Title: DYNC1H1, Cytoplasmic dynein 1 heavy chain 1, Bos taurus

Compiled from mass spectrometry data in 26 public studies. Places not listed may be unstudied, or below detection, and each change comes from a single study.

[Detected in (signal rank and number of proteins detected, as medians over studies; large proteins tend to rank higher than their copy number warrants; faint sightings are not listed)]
  4-6 cell embryo | #4 of 1600 (1 study)
  8-12 cell embryo | #4 of 1600 (1 study)
  rumen epithelium | #8 of 3000 (1 study)
  arcuate nucleus | #10 of 4300 (1 study)
  kidney | #22 of 5200 (1 study)
  embryo | #13 of 1700 (1 study)
  MDBK cells | #21 of 3100 (1 study)
  MDBK cells (Bos taurus with Caprine alphaherpesvirus 1) | #21 of 3100 (1 study)
  anterior pituitary | #27 of 3800 (1 study)
  cerebral cortex | #17 of 1200 (1 study)
  blastocyst | #110 of 2200 (2 studies, 15 to 200)
  oocytes | #74 of 700 (2 studies, 8 to 140)
  granulosa cells | #250 of 4100 (1 study)
  testis | #270 of 4400 (1 study)
  endometrial epithelial cells | #170 of 1700 (1 study)
  corpus luteum | #190 of 1700 (1 study)
  peripheral blood lymphocytes | #270 of 1900 (1 study)
  skeletal muscle | #200 of 940 (1 study)
  cumulus cells | #520 of 2100 (1 study)
  myoblasts | #960 of 4800 (1 study)
  submandibular gland | #1800 of 3100 (1 study)

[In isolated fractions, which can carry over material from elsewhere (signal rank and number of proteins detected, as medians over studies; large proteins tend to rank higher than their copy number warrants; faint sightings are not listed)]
  BL20 cells, extracellular vesicles (Bos taurus with Theileria annulata) | #12 of 810 (1 study)
  lens cortex, insoluble fraction | #60 of 1200 (1 study)
  uterine fluid, extracellular vesicles | #140 of 1600 (2 studies, 21 to 250)
  vitreous humor, extracellular vesicles | #220 of 970 (1 study)
  rod outer segments, membranes | #530 of 2900 (1 study)